# Pseudomonas aeruginosa PA3038, Probable porin

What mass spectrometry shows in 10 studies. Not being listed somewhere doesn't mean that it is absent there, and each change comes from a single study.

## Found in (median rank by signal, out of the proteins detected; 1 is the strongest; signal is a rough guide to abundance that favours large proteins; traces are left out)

  cultured cells | no. 1400 of 3300 (7 studies, 740 to 1700)
  cultured cells (Pseudomonas aeruginosa with Pseudomonas phage WCHPA-P1) | no. 1600 of 3400 (1 study)
  cultured cells (Pseudomonas aeruginosa with Pseudomonas phage phiKZ) | no. 1800 of 3300 (1 study)

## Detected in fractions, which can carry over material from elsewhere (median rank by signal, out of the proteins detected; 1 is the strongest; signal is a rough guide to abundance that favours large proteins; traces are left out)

  cultured cells, membranes | no. 68 of 430 (1 study)
  cultured cells, extracellular vesicles | no. 160 of 1200 (1 study)

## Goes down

  oxaborole-resistant mutant 7 vs wild type, in Pseudomonas aeruginosa cultured in LB medium to early stationary phase: 2.4-fold (n=4)